## Bacteroides thetaiotaomicron BT_4693 Cation efflux system protein

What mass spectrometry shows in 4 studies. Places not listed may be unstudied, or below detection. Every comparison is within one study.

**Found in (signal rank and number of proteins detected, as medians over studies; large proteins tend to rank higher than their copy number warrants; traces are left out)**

* cultured cells (Bacteroides thetaiotaomicron with Agathobacter rectalis) | rank 720 of 2000 (1 study)
* cultured cells | rank 780 of 2000 (3 studies, 570 to 1100)

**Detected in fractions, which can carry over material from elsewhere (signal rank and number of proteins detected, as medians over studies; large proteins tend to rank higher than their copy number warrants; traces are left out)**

* cultured cells, membranes | rank 140 of 3200 (1 study)

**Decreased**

* mucin vs glucose as sole carbon source — Bacteroides thetaiotaomicron VPI-5482 cultures in minimal medium — 2-fold (n=3)
* rokA (glucokinase) deletion vs wild type — whole cells of Bacteroides thetaiotaomicron VPI-5482 — 5.7-fold (n=5)